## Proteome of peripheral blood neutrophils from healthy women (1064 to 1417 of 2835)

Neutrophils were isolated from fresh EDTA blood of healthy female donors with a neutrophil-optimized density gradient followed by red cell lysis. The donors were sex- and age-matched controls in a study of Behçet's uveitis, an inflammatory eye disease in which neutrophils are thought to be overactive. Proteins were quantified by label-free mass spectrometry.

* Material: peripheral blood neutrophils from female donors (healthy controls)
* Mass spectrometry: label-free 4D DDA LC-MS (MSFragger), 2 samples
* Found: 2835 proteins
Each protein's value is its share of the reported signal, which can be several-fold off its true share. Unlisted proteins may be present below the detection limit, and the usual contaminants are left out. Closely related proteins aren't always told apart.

* NUMA1 (Nuclear mitotic apparatus protein 1, isoform CRA_a) [A0A024R5M9] [93 ppm]
* HIDE1 (Protein HIDE1) [A8MVS5] [93 ppm]
* ACP3 (Prostatic acid phosphatase) [P15309] [93 ppm]
* PRKAR2A (cAMP-dependent protein kinase type II-alpha regulatory subunit) [P13861] [93 ppm]
* NDUFB10 (NADH dehydrogenase [ubiquinone] 1 beta subcomplex subunit 10) [O96000] [93 ppm]
* ETFDH (Electron transfer flavoprotein-ubiquinone oxidoreductase, mitochondrial) [Q16134] [93 ppm]
* DEK (Protein DEK) [P35659] [92 ppm]
* Q86U75 (Dihydropyrimidinase-like 2) [92 ppm]
* ARAP1 (Arf-GAP with Rho-GAP domain, ANK repeat and PH domain-containing protein 1) [Q96P48] [92 ppm]
* Q5EK51 (Lactotransferrin) [92 ppm]
* ARHGEF1 (Rho guanine nucleotide exchange factor 1) [A0A8V8TMH9] [92 ppm]
* CYC1 (Cytochrome c1, heme protein, mitochondrial) [P08574] [92 ppm]
* STIP1 (Stress-induced-phosphoprotein 1) [P31948] [92 ppm]
* TPM2 (Beta tropomyosin isoform) [A7XZE4] [92 ppm]
* EIF3D (Eukaryotic translation initiation factor 3 subunit D) [O15371] [92 ppm]
* SAMHD1 (Deoxynucleoside triphosphate triphosphohydrolase SAMHD1) [Q9Y3Z3] [92 ppm]
* TTLL12 (Tubulin--tyrosine ligase-like protein 12) [Q14166] [92 ppm]
* PRDX4 (Peroxiredoxin-4) [Q13162] [92 ppm]
* ARF5 (ADP-ribosylation factor 5) [P84085] [92 ppm]
* USO1 (General vesicular transport factor p115) [O60763] [91 ppm]
* PARVB (Beta-parvin) [Q9HBI1] [91 ppm]
* PLEKHO2 (Pleckstrin homology domain-containing family O member 2) [Q8TD55] [91 ppm]
* DDT (D-dopachrome decarboxylase) [P30046] [90 ppm]
* FN1 (Fibronectin) [A0A024R462] [90 ppm]
* NPEPPS (Puromycin-sensitive aminopeptidase) [P55786] [90 ppm]
* TARDBP (TAR DNA-binding protein 43) [Q13148] [90 ppm]
* SNRNP200 (U5 small nuclear ribonucleoprotein 200 kDa helicase) [O75643] [90 ppm]
* RAB37 (Ras-related protein Rab-37) [Q96AX2] [90 ppm]
* ARHGAP9 (Rho GTPase-activating protein 9) [Q9BRR9] [90 ppm]
* RPL7 (Large ribosomal subunit protein uL30) [P18124] [90 ppm]
* PIK3R1 (Phosphatidylinositol 3-kinase regulatory subunit alpha) [P27986] [90 ppm]
* MATR3 (Matrin-3) [P43243] [89 ppm]
* RASGRP2 (RAS guanyl-releasing protein 2) [Q7LDG7] [89 ppm]
* TARS1 (Threonine--tRNA ligase 1, cytoplasmic) [P26639] [89 ppm]
* F8W031 (DUF3456 domain-containing protein) [89 ppm]
* HMOX2 (Heme oxygenase 2) [P30519] [89 ppm]
* CD93 (Complement component C1q receptor) [Q9NPY3] [89 ppm]
* PGM2 (Phosphopentomutase) [Q96G03] [89 ppm]
* EML4 (Echinoderm microtubule-associated protein-like 4) [Q9HC35] [89 ppm]
* EEA1 (Early endosome antigen 1) [Q15075] [89 ppm]
* EIF4A3 (Eukaryotic initiation factor 4A-III) [P38919] [88 ppm]
* FUNDC2 (FUN14 domain-containing protein 2) [Q9BWH2] [88 ppm]
* ARHGEF6 (Rho guanine nucleotide exchange factor 6) [Q15052] [88 ppm]
* PLXNC1 (Plexin-C1) [O60486] [88 ppm]
* DBNL (Drebrin-like protein) [Q9UJU6] [88 ppm]
* ECHS1 (Enoyl Coenzyme A hydratase, short chain, 1, mitochondrial) [A0A384MDW7] [88 ppm]
* THEMIS2 (Protein THEMIS2) [Q5TEJ8] [88 ppm]
* IDH1 (Isocitrate dehydrogenase [NADP] cytoplasmic) [O75874] [88 ppm]
* IFI16 (Gamma-interferon-inducible protein 16) [Q16666] [88 ppm]
* LPCAT3 (Lysophospholipid acyltransferase 5) [Q6P1A2] [88 ppm]
* NUP210 (Nuclear pore membrane glycoprotein 210) [Q8TEM1] [88 ppm]
* PDCD10 (Programmed cell death protein 10) [Q9BUL8] [88 ppm]
* ABHD10 (Palmitoyl-protein thioesterase ABHD10, mitochondrial) [Q9NUJ1] [88 ppm]
* NDUFB3 (NADH dehydrogenase [ubiquinone] 1 beta subcomplex subunit 3) [O43676] [87 ppm]
* DNAJC3 (DnaJ homolog subfamily C member 3) [Q13217] [87 ppm]
* TM9SF2 (Transmembrane 9 superfamily member 2) [Q99805] [87 ppm]
* CD59 (CD59 glycoprotein) [P13987] [87 ppm]
* VWF (von Willebrand factor) [P04275] [87 ppm]
* SEPTIN11 (Septin-11) [Q9NVA2] [87 ppm]
* SUCLG2 (Succinate--CoA ligase [GDP-forming] subunit beta, mitochondrial) [Q96I99] [87 ppm]
* CEMIP2 (Cell surface hyaluronidase CEMIP2) [Q9UHN6] [87 ppm]
* LNPEP (Leucyl-cystinyl aminopeptidase) [Q9UIQ6] [87 ppm]
* HTRA2 (Serine protease HTRA2, mitochondrial) [O43464] [87 ppm]
* TMX3 (Protein disulfide-isomerase TMX3) [Q96JJ7] [87 ppm]
* YWHAG (14-3-3 protein gamma) [P61981] [87 ppm]
* SRRT (Serrate RNA effector molecule homolog) [Q9BXP5] [86 ppm]
* AHNAK (Neuroblast differentiation-associated protein AHNAK) [Q09666] [86 ppm]
* HSpTB1 (Beta-spectrin) [O14725] [86 ppm]
* APAF1 (Apoptotic protease-activating factor 1) [O14727] [86 ppm]
* ADAR (Double-stranded RNA-specific adenosine deaminase) [P55265] [86 ppm]
* VAMP7 (Vesicle-associated membrane protein 7) [P51809] [86 ppm]
* OGDH (2-oxoglutarate dehydrogenase complex component E1) [Q02218] [85 ppm]
* STING1 (Stimulator of interferon genes protein) [Q86WV6] [85 ppm]
* ACAP2 (Arf-GAP with coiled-coil, ANK repeat and PH domain-containing protein 2) [Q15057] [85 ppm]
* VPS26B (Vacuolar protein sorting-associated protein 26B) [Q4G0F5] [85 ppm]
* CISD1 (CDGSH iron-sulfur domain-containing protein 1) [Q9NZ45] [85 ppm]
* NFKB1 (Nuclear factor NF-kappa-B p105 subunit) [P19838] [85 ppm]
* GBE1 (1,4-alpha-glucan-branching enzyme) [Q04446] [85 ppm]
* GHITM (Growth hormone-inducible transmembrane protein) [Q9H3K2] [85 ppm]
* B4E0K4 (cDNA FLJ58659, highly similar to Homo sapiens pre-B-cell leukemia transcription factor interacting protein 1 (PBXIP1), mRNA) [85 ppm]
* MANBA (Beta-mannosidase) [A0A2R8YEC9] [85 ppm]
* GBA1 (Lysosomal acid glucosylceramidase) [P04062] [84 ppm]
* SNCA (Alpha-synuclein) [P37840] [84 ppm]
* HSPA4 (Heat shock 70 kDa protein 4) [P34932] [84 ppm]
* PEF1 (Peflin) [Q9UBV8] [84 ppm]
* MTA2 (Metastasis-associated protein MTA2) [O94776] [84 ppm]
* KPNA1 (Importin subunit alpha-5) [P52294] [84 ppm]
* PFDN2 (Prefoldin subunit 2) [Q9UHV9] [84 ppm]
* CD101 (Immunoglobulin superfamily member 2) [Q93033] [83 ppm]
* TOM1 (Target of Myb1 membrane trafficking protein) [O60784] [83 ppm]
* RPL3 (Large ribosomal subunit protein uL3) [P39023] [83 ppm]
* GLA (Alpha-galactosidase A) [P06280] [83 ppm]
* CISD2 (CDGSH iron-sulfur domain-containing protein 2) [Q8N5K1] [83 ppm]
* MAPRE1 (Microtubule-associated protein RP/EB family member 1) [Q15691] [83 ppm]
* ADA2 (Adenosine deaminase 2) [Q9NZK5] [82 ppm]
* TMOD3 (Tropomodulin-3) [Q9NYL9] [82 ppm]
* APEH (Acylamino-acid-releasing enzyme) [P13798] [82 ppm]
* LAMTOR5 (Ragulator complex protein LAMTOR5) [O43504] [82 ppm]
* ARF6 (ADP-ribosylation factor 6) [P62330] [82 ppm]
* SNRNP70 (U1 small nuclear ribonucleoprotein 70 kDa) [P08621] [82 ppm]
* JAML (Junctional adhesion molecule-like) [Q86YT9] [82 ppm]
* ATP5MG (ATP synthase F(0) complex subunit g, mitochondrial) [O75964] [82 ppm]
* LTBP1 (Latent-transforming growth factor beta-binding protein 1) [Q14766] [81 ppm]
* CD48 (CD48 antigen) [P09326] [81 ppm]
* H1-10 (Histone H1.10) [Q92522] [81 ppm]
* COTL1 (Coactosin-like protein) [Q14019] [81 ppm]
* SAR1A (Small COPII coat GTPase SAR1A) [Q9NR31] [81 ppm]
* CYBC1 (Cytochrome b-245 chaperone 1) [Q9BQA9] [81 ppm]
* CTPS1 (CTP synthase 1) [P17812] [81 ppm]
* DGKA (Diacylglycerol kinase alpha) [P23743] [81 ppm]
* KIAA1033 (KIAA1033 protein) [B7ZKT9] [81 ppm]
* CCDC22 (Coiled-coil domain-containing protein 22) [O60826] [81 ppm]
* CFP (Properdin) [P27918] [80 ppm]
* CTSH (Pro-cathepsin H) [P09668] [80 ppm]
* MAP2K3 (Dual specificity mitogen-activated protein kinase kinase 3) [P46734] [80 ppm]
* PGRMC2 (Membrane-associated progesterone receptor component 2) [O15173] [80 ppm]
* PLIN3 (Perilipin-3) [O60664] [80 ppm]
* PRPSAP2 (Phosphoribosyl pyrophosphate synthase-associated protein 2) [O60256] [80 ppm]
* SURF4 (Surfeit locus protein 4) [O15260] [80 ppm]
* PLCB2 (1-phosphatidylinositol 4,5-bisphosphate phosphodiesterase beta-2) [Q00722] [80 ppm]
* SNU13 (Ribonucloprotein) [A0A3B3IUA2] [80 ppm]
* EPRS1 (Bifunctional glutamate/proline--tRNA ligase) [P07814] [80 ppm]
* EIF3B (Eukaryotic translation initiation factor 3 subunit B) [P55884] [80 ppm]
* LSM8 (U6 snRNA-associated Sm-like protein LSm8) [O95777] [80 ppm]
* RAB35 (Ras-related protein Rab-35) [Q15286] [79 ppm]
* EPS15L1 (Epidermal growth factor receptor substrate 15-like 1) [Q9UBC2] [79 ppm]
* ATP11A (Phospholipid-transporting ATPase IH) [P98196] [79 ppm]
* FNBP1 (FNBP1 protein) [B7ZL14] [79 ppm]
* IARS2 (Isoleucine--tRNA ligase, mitochondrial) [Q9NSE4] [79 ppm]
* TMEM109 (Voltage-gated monoatomic cation channel TMEM109) [Q9BVC6] [79 ppm]
* USP7 (Ubiquitin carboxyl-terminal hydrolase 7) [Q93009] [79 ppm]
* NUP93 (Nuclear pore complex protein Nup93) [Q8N1F7] [79 ppm]
* RPS7 (Small ribosomal subunit protein eS7) [P62081] [79 ppm]
* ARF4 (ADP ribosylation factor 4) [C9JAK5] [79 ppm]
* MTPN (Myotrophin) [P58546] [79 ppm]
* GGT1 (Glutathione hydrolase 1 proenzyme) [P19440] [79 ppm]
* PDS5B (Sister chromatid cohesion protein PDS5 homolog B) [Q9NTI5] [78 ppm]
* SUMO6 (Small ubiquitin-related modifier) [A0A5P8PBC0] [78 ppm]
* NEK9 (Serine/threonine-protein kinase Nek9) [Q8TD19] [78 ppm]
* ERMP1 (Endoplasmic reticulum metallopeptidase 1) [Q7Z2K6] [78 ppm]
* PITHD1 (PITH domain-containing protein 1) [Q9GZP4] [78 ppm]
* LILRA2 (Leukocyte immunoglobulin-like receptor subfamily A member 2) [Q8N149] [78 ppm]
* B3KS35 (cDNA FLJ35372 fis, clone SKMUS2001742, highly similar to Sarcoplasmic/endoplasmic reticulum calcium ATPase 1) [77 ppm]
* NDUFS3 (NADH dehydrogenase [ubiquinone] iron-sulfur protein 3, mitochondrial) [O75489] [77 ppm]
* ATP6V1F (V-type proton ATPase subunit F) [Q16864] [77 ppm]
* CBX3 (Chromobox protein homolog 3) [Q13185] [77 ppm]
* NHERF1 (Na(+)/H(+) exchange regulatory cofactor NHE-RF1) [O14745] [77 ppm]
* EZR (Ezrin) [P15311] [77 ppm]
* EIF3I (Eukaryotic translation initiation factor 3 subunit I) [Q13347] [77 ppm]
* RPS9 (Small ribosomal subunit protein uS4) [P46781] [77 ppm]
* ACAA1 (3-ketoacyl-CoA thiolase, peroxisomal) [P09110] [77 ppm]
* ATAD3A (ATPase family AAA domain-containing protein 3A) [Q9NVI7] [77 ppm]
* NLRC4 (NLR family CARD domain-containing protein 4) [Q9NPP4] [77 ppm]
* GFPT1 (Glutamine--fructose-6-phosphate aminotransferase [isomerizing] 1) [Q06210] [77 ppm]
* ARFGEF1 (Brefeldin A-inhibited guanine nucleotide-exchange protein 1) [Q9Y6D6] [77 ppm]
* CD9 (CD9 antigen) [P21926] [77 ppm]
* P2RX1 (P2X purinoceptor 1) [P51575] [77 ppm]
* GAR1 (H/ACA ribonucleoprotein complex subunit 1) [Q9NY12] [77 ppm]
* VAV1 (Proto-oncogene vav) [P15498] [76 ppm]
* SRP72 (Signal recognition particle subunit SRP72) [O76094] [76 ppm]
* SNRPF (Small nuclear ribonucleoprotein F) [P62306] [76 ppm]
* SLC44A1 (Choline transporter-like protein 1) [Q8WWI5] [76 ppm]
* ACTL6A (Actin-like protein 6A) [O96019] [76 ppm]
* CD46 (Membrane cofactor protein) [P15529] [76 ppm]
* NDUFS1 (NADH-ubiquinone oxidoreductase 75 kDa subunit, mitochondrial) [P28331] [76 ppm]
* ABI1 (Abl interactor 1) [Q8IZP0] [76 ppm]
* VPS11 (Vacuolar protein sorting-associated protein 11 homolog) [A0A087WXL6] [76 ppm]
* EHD3 (EH domain-containing protein 3) [Q9NZN3] [76 ppm]
* RAB27B (Ras-related protein Rab-27B) [O00194] [76 ppm]
* SNX27 (Sorting nexin-27) [Q96L92] [76 ppm]
* LRRC25 (Leucine-rich repeat-containing protein 25) [Q8N386] [76 ppm]
* HCFC1 (Host cell factor 1) [P51610] [76 ppm]
* RCSD1 (CapZ-interacting protein) [Q6JBY9] [76 ppm]
* ESYT2 (Extended synaptotagmin 2) [A0A499FIX8] [75 ppm]
* PTPN1 (Tyrosine-protein phosphatase non-receptor type 1) [P18031] [75 ppm]
* ATP5ME (ATP synthase F(0) complex subunit e, mitochondrial) [P56385] [75 ppm]
* USP15 (Ubiquitin carboxyl-terminal hydrolase 15) [Q9Y4E8] [75 ppm]
* TXNDC12 (Thioredoxin domain-containing protein 12) [O95881] [75 ppm]
* SND1 (Staphylococcal nuclease domain-containing protein 1) [Q7KZF4] [75 ppm]
* RPS6KA1 (Ribosomal protein S6 kinase alpha-1) [Q15418] [75 ppm]
* Q96DP0 (NADH dehydrogenase [ubiquinone] flavoprotein 3, mitochondrial) [75 ppm]
* MANF (Mesencephalic astrocyte-derived neurotrophic factor) [P55145] [75 ppm]
* PPP2R5A (Serine/threonine-protein phosphatase 2A 56 kDa regulatory subunit alpha isoform) [Q15172] [75 ppm]
* PRPF19 (Pre-mRNA-processing factor 19) [Q9UMS4] [75 ppm]
* ARHGEF18 (Rho guanine nucleotide exchange factor 18) [Q6ZSZ5] [75 ppm]
* SNRNP40 (U5 small nuclear ribonucleoprotein 40 kDa protein) [Q96DI7] [75 ppm]
* GALNT1 (Polypeptide N-acetylgalactosaminyltransferase 1) [Q10472] [75 ppm]
* RER1 (Protein RER1) [O15258] [74 ppm]
* SLC25A20 (Mitochondrial carnitine/acylcarnitine carrier protein) [O43772] [74 ppm]
* B3KWQ9 (cDNA FLJ43613 fis, clone SPLEN2015679, highly similar to TRAF3-interacting JNK-activating modulator) [74 ppm]
* DPM1 (Dolichol-phosphate mannosyltransferase subunit 1) [O60762] [74 ppm]
* CLEC4D (C-type lectin domain family 4 member D) [Q8WXI8] [74 ppm]
* PSPC1 (Paraspeckle component 1) [Q8WXF1] [74 ppm]
* CDIPT (CDP-diacylglycerol--inositol 3-phosphatidyltransferase) [O14735] [74 ppm]
* TWF2 (Twinfilin-2) [Q6IBS0] [74 ppm]
* UBE2V1 (Ubiquitin-conjugating enzyme E2 variant 1) [Q13404] [74 ppm]
* RRAGC (Ras-related GTP-binding protein C) [Q9HB90] [74 ppm]
* RPS3A (Small ribosomal subunit protein eS1) [P61247] [74 ppm]
* P2RY13 (P2Y purinoceptor 13) [Q9BPV8] [74 ppm]
* DMTN (Dematin) [Q08495] [73 ppm]
* HUWE1 (E3 ubiquitin-protein ligase HUWE1) [Q7Z6Z7] [73 ppm]
* NUP155 (Nuclear pore complex protein Nup155) [O75694] [73 ppm]
* CYB5R1 (NADH-cytochrome b5 reductase 1) [Q9UHQ9] [73 ppm]
* ALDH6A1 (Methylmalonate-semialdehyde/malonate-semialdehyde dehydrogenase [acylating], mitochondrial) [Q02252] [73 ppm]
* DIABLO (Diablo IAP-binding mitochondrial protein) [Q9NR28] [73 ppm]
* RNPEP (Aminopeptidase B) [Q9H4A4] [73 ppm]
* STK24 (Serine/threonine-protein kinase 24) [Q9Y6E0] [73 ppm]
* TIMM13 (Mitochondrial import inner membrane translocase subunit Tim13) [Q9Y5L4] [73 ppm]
* BTF3L4 (Transcription factor BTF3 homolog 4) [Q96K17] [72 ppm]
* CSK (Tyrosine-protein kinase CSK) [P41240] [72 ppm]
* CYFIP1 (Cytoplasmic FMR1-interacting protein 1) [Q7L576] [72 ppm]
* AQP1 (Aquaporin-1) [P29972] [72 ppm]
* ATP6V1D (V-type proton ATPase subunit D) [Q9Y5K8] [72 ppm]
* LETM1 (Mitochondrial proton/calcium exchanger protein) [O95202] [72 ppm]
* USP14 (Ubiquitin carboxyl-terminal hydrolase 14) [P54578] [72 ppm]
* PSMD8 (26S proteasome non-ATPase regulatory subunit 8) [R4GMR5] [72 ppm]
* STXBP5 (Syntaxin-binding protein 5) [Q5T5C0] [72 ppm]
* DIAPH2 (Protein diaphanous homolog 2) [O60879] [72 ppm]
* RAB13 (Ras-related protein Rab-13) [P51153] [72 ppm]
* GALC (Galactocerebrosidase) [A0A024R6E8] [72 ppm]
* SLC27A2 (Long-chain fatty acid transport protein 2) [O14975] [71 ppm]
* FKBP15 (FK506-binding protein 15) [Q5T1M5] [71 ppm]
* PIK3AP1 (Phosphoinositide 3-kinase adapter protein 1) [Q6ZUJ8] [71 ppm]
* DPYSL2 (Dihydropyrimidinase like 2) [A0A1C7CYX9] [71 ppm]
* TSNAX (Translin-associated protein X) [Q99598] [71 ppm]
* ANO6 (Anoctamin-6) [Q4KMQ2] [71 ppm]
* SDHB (Succinate dehydrogenase [ubiquinone] iron-sulfur subunit, mitochondrial) [A0A087WXX8] [71 ppm]
* ORM2 (Alpha-1-acid glycoprotein 2) [P19652] [71 ppm]
* GPR84 (G-protein coupled receptor 84) [Q9NQS5] [71 ppm]
* FAM162A (Protein FAM162A) [Q96A26] [71 ppm]
* AKR7A2 (Aflatoxin B1 aldehyde reductase member 2) [O43488] [70 ppm]
* ALDH9A1 (4-trimethylaminobutyraldehyde dehydrogenase) [P49189] [70 ppm]
* GRK6 (G protein-coupled receptor kinase 6) [P43250] [70 ppm]
* PSMD1 (26S proteasome non-ATPase regulatory subunit 1) [Q99460] [70 ppm]
* PLD1 (Phospholipase D1) [Q13393] [70 ppm]
* MAPK1 (Mitogen-activated protein kinase 1) [P28482] [70 ppm]
* FBXO7 (F-box only protein 7) [Q9Y3I1] [70 ppm]
* RARS1 (Arginine--tRNA ligase, cytoplasmic) [P54136] [70 ppm]
* NOP58 (Nucleolar protein 58) [Q9Y2X3] [70 ppm]
* DDX3X (ATP-dependent RNA helicase DDX3X) [O00571] [70 ppm]
* RASSF2 (Ras association domain-containing protein 2) [P50749] [70 ppm]
* PPP4C (Serine/threonine-protein phosphatase 4 catalytic subunit) [P60510] [70 ppm]
* CSE1L (Exportin-2) [P55060] [69 ppm]
* PPP2R2A (Serine/threonine-protein phosphatase 2A 55 kDa regulatory subunit B alpha isoform) [P63151] [69 ppm]
* NOMO3 (BOS complex subunit NOMO3) [P69849] [69 ppm]
* SNRPA (U1 small nuclear ribonucleoprotein A) [P09012] [69 ppm]
* FUCA1 (Tissue alpha-L-fucosidase) [P04066] [69 ppm]
* ENPP4 (Bis(5'-adenosyl)-triphosphatase ENPP4) [Q9Y6X5] [69 ppm]
* NUP54 (Nucleoporin p54) [Q7Z3B4] [69 ppm]
* RPS13 (Small ribosomal subunit protein uS15) [P62277] [69 ppm]
* LAMTOR1 (Ragulator complex protein LAMTOR1) [Q6IAA8] [68 ppm]
* UBE2O ((E3-independent) E2 ubiquitin-conjugating enzyme) [Q9C0C9] [68 ppm]
* CSNK2A2 (Casein kinase II subunit alpha') [P19784] [68 ppm]
* EIF3L (Eukaryotic translation initiation factor 3 subunit L) [Q9Y262] [68 ppm]
* RPS21 (Small ribosomal subunit protein eS21) [P63220] [68 ppm]
* TOR4A (Torsin-4A) [Q9NXH8] [68 ppm]
* H1-3 (Histone H1.3) [P16402] [68 ppm]
* SRPRB (Signal recognition particle receptor subunit beta) [Q9Y5M8] [68 ppm]
* DKC1 (H/ACA ribonucleoprotein complex subunit DKC1) [O60832] [68 ppm]
* USP24 (Ubiquitin carboxyl-terminal hydrolase 24) [Q9UPU5] [68 ppm]
* BLMH (Bleomycin hydrolase) [Q13867] [68 ppm]
* B7Z582 (Annexin) [68 ppm]
* TMEM167A (Protein kish-A) [Q8TBQ9] [68 ppm]
* ADPGK (ADP-dependent glucokinase) [Q9BRR6] [68 ppm]
* HTATIP2 (Protein HTATIP2) [Q9BUP3] [67 ppm]
* SLC17A5 (Sialin) [Q9NRA2] [67 ppm]
* CLPP (ATP-dependent Clp protease proteolytic subunit, mitochondrial) [Q16740] [67 ppm]
* CTBP1 (C-terminal-binding protein 1) [Q13363] [67 ppm]
* NDUFV1 (NADH dehydrogenase [ubiquinone] flavoprotein 1, mitochondrial) [P49821] [67 ppm]
* LCP2 (Lymphocyte cytosolic protein 2) [Q13094] [67 ppm]
* STK10 (Serine/threonine-protein kinase 10) [O94804] [67 ppm]
* ITIH2 (Inter-alpha-trypsin inhibitor heavy chain H2) [P19823] [67 ppm]
* PAFAH1B1 (Platelet-activating factor acetylhydrolase IB subunit beta) [P43034] [67 ppm]
* SNAP29 (Synaptosomal-associated protein 29) [O95721] [66 ppm]
* KRAS (V-Ki-ras2 Kirsten rat sarcoma viral oncogene homolog, isoform CRA_b) [A0A024RAV5] [66 ppm]
* A2M (Alpha-2-macroglobulin) [P01023] [66 ppm]
* PPP1R7 (Protein phosphatase 1 regulatory subunit 7) [Q15435] [66 ppm]
* RPIA (Ribose-5-phosphate isomerase) [P49247] [66 ppm]
* CUL4B (Cullin-4B) [Q13620] [66 ppm]
* TMOD1 (Tropomodulin-1) [P28289] [66 ppm]
* AP3D1 (AP-3 complex subunit delta) [A0A8V8TQW4] [66 ppm]
* PPIF (Peptidyl-prolyl cis-trans isomerase F, mitochondrial) [P30405] [66 ppm]
* CSNK2B (Casein kinase II subunit beta) [P67870] [66 ppm]
* RHOT2 (Mitochondrial Rho GTPase 2) [Q8IXI1] [65 ppm]
* CAB39 (Calcium-binding protein 39) [Q9Y376] [65 ppm]
* CHMP6 (Charged multivesicular body protein 6) [Q96FZ7] [65 ppm]
* NDUFS2 (NADH dehydrogenase [ubiquinone] iron-sulfur protein 2, mitochondrial) [O75306] [65 ppm]
* LCLAT1 (Lysocardiolipin acyltransferase 1) [Q6UWP7] [65 ppm]
* DCXR (L-xylulose reductase) [Q7Z4W1] [65 ppm]
* SLC35A4 (SLC35A4 upstream open reading frame protein) [L0R6Q1] [65 ppm]
* SLC30A7 (Zinc transporter 7) [Q8NEW0] [65 ppm]
* ALOX15 (Polyunsaturated fatty acid lipoxygenase ALOX15) [P16050] [65 ppm]
* LAIR1 (Leukocyte-associated immunoglobulin-like receptor 1) [A0A0G2JLV7] [65 ppm]
* PPIP5K2 (Inositol hexakisphosphate and diphosphoinositol-pentakisphosphate kinase 2) [O43314] [65 ppm]
* ITPRIP (Inositol 1,4,5-trisphosphate receptor-interacting protein) [Q8IWB1] [65 ppm]
* OPA1 (Dynamin-like 120 kDa protein, mitochondrial) [E5KLJ9] [65 ppm]
* TRIM25 (E3 ubiquitin/ISG15 ligase TRIM25) [Q14258] [65 ppm]
* ITIH4 (Inter-alpha-trypsin inhibitor heavy chain H4) [Q14624] [65 ppm]
* RGS14 (Regulator of G-protein signalling 14, isoform CRA_a) [A0A024R7N4] [65 ppm]
* NAPG (Gamma-soluble NSF attachment protein) [Q99747] [65 ppm]
* RPS12 (Small ribosomal subunit protein eS12) [P25398] [64 ppm]
* LGALS1 (Galectin-1) [P09382] [64 ppm]
* TFAM (Transcription factor A, mitochondrial) [Q00059] [64 ppm]
* DDX1 (ATP-dependent RNA helicase DDX1) [Q92499] [64 ppm]
* ALDH1A1 (Aldehyde dehydrogenase 1A1) [P00352] [64 ppm]
* NRBP1 (Nuclear receptor-binding protein) [Q9UHY1] [64 ppm]
* RPL35 (Large ribosomal subunit protein uL29) [P42766] [64 ppm]
* DAGLB (Diacylglycerol lipase-beta) [Q8NCG7] [64 ppm]
* PGM1 (Phosphoglucomutase-1) [P36871] [64 ppm]
* MAPK14 (Mitogen-activated protein kinase 14) [Q16539] [64 ppm]
* MPIG6B (Megakaryocyte and platelet inhibitory receptor G6b) [O95866] [64 ppm]
* RMDN1 (Regulator of microtubule dynamics protein 1) [Q96DB5] [64 ppm]
* NUP50 (Nuclear pore complex protein Nup50) [Q9UKX7] [63 ppm]
* PICALM (Phosphatidylinositol-binding clathrin assembly protein) [Q13492] [63 ppm]
* GSPT1 (Eukaryotic peptide chain release factor GTP-binding subunit ERF3A) [P15170] [63 ppm]
* NDUFA11 (NADH dehydrogenase [ubiquinone] 1 alpha subcomplex subunit 11) [Q86Y39] [63 ppm]
* SRSF3 (Serine/arginine-rich splicing factor 3) [P84103] [63 ppm]
* SMARCA5 (SWI/SNF-related matrix-associated actin-dependent regulator of chromatin subfamily A member 5) [O60264] [63 ppm]
* TRAPPC3 (Trafficking protein particle complex subunit 3) [O43617] [63 ppm]
* B4E2Z8 (Acylglycerol kinase, mitochondrial) [63 ppm]
* WARS1 (Tryptophan--tRNA ligase, cytoplasmic) [P23381] [63 ppm]
* DARS1 (Aspartate--tRNA ligase, cytoplasmic) [P14868] [63 ppm]
* RPL17 (Large ribosomal subunit protein uL22) [P18621] [63 ppm]
* GP1BA (Platelet glycoprotein Ib alpha chain) [P07359] [62 ppm]
* AP2B1 (AP-2 complex subunit beta) [P63010] [62 ppm]
* HPSE (Heparanase) [Q9Y251] [62 ppm]
* KNS2 (Kinesin light chain) [Q7RTQ1] [62 ppm]
* DKFZp686C02218 (Uncharacterized protein DKFZp686C02218) [Q7Z374] [62 ppm]
* OXCT1 (Succinyl-CoA:3-ketoacid coenzyme A transferase 1, mitochondrial) [P55809] [62 ppm]
* CBL (E3 ubiquitin-protein ligase CBL) [P22681] [62 ppm]
* DLAT (Dihydrolipoyllysine-residue acetyltransferase component of pyruvate dehydrogenase complex, mitochondrial) [P10515] [62 ppm]
* SASH3 (SAM and SH3 domain-containing protein 3) [O75995] [62 ppm]
* ATP13A1 (Endoplasmic reticulum transmembrane helix translocase) [Q9HD20] [61 ppm]
* CARS1 (cysteine--tRNA ligase) [B4DKY1] [61 ppm]
* RAD50 (DNA repair protein RAD50) [Q92878] [61 ppm]
* GTPBP1 (GTP-binding protein 1) [O00178] [61 ppm]
* CPT2 (Carnitine O-palmitoyltransferase 2, mitochondrial) [P23786] [61 ppm]
* CRISPLD2 (Cysteine-rich secretory protein LCCL domain-containing 2) [Q9H0B8] [61 ppm]
* VRK1 (Serine/threonine-protein kinase VRK1) [Q99986] [61 ppm]
* TREM1 (Triggering receptor expressed on myeloid cells 1) [Q9NP99] [61 ppm]
* LNPK (Endoplasmic reticulum junction formation protein lunapark) [Q9C0E8] [61 ppm]
* ARPC5L (Actin-related protein 2/3 complex subunit 5-like protein) [Q9BPX5] [61 ppm]
* FYB1 (FYN-binding protein 1) [O15117] [61 ppm, seen in 1 of 2]
* TTR (Transthyretin) [P02766] [60 ppm]
* SELL (L-selectin) [P14151] [60 ppm]
* B4DN41 (Probable ATP-dependent RNA helicase DDX5) [60 ppm]
* NUP107 (Nuclear pore complex protein Nup107) [P57740] [60 ppm]
* SRPK2 (SRSF protein kinase 2) [P78362] [60 ppm]
* SEC22B (Vesicle-trafficking protein SEC22b) [O75396] [60 ppm]
* ABHD17B (Alpha/beta hydrolase domain-containing protein 17B) [Q5VST6] [60 ppm]
* RPS23 (Small ribosomal subunit protein uS12) [P62266] [60 ppm]
* JAK1 (Tyrosine-protein kinase JAK1) [P23458] [60 ppm]
* CCAR1 (Cell division cycle and apoptosis regulator protein 1) [Q8IX12] [60 ppm]
* COPS6 (COP9 signalosome complex subunit 6) [Q7L5N1] [60 ppm]